# A0A9L0SDG9 (Ig-like domain-containing protein), Equus caballus

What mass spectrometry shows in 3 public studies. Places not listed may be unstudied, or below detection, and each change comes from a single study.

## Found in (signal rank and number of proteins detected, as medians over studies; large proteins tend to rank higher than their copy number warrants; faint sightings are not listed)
common digital extensor tendon; no. 190 of 3800 (1 study)
deep digital flexor tendon; no. 200 of 3900 (1 study)
superficial digital flexor tendon; no. 250 of 4600 (1 study)
articular cartilage; no. 490 of 3000 (1 study)

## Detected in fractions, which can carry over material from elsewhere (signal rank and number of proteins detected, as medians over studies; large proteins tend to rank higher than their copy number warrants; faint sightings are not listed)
blood plasma, depleted of abundant proteins; no. 37 of 930 (1 study)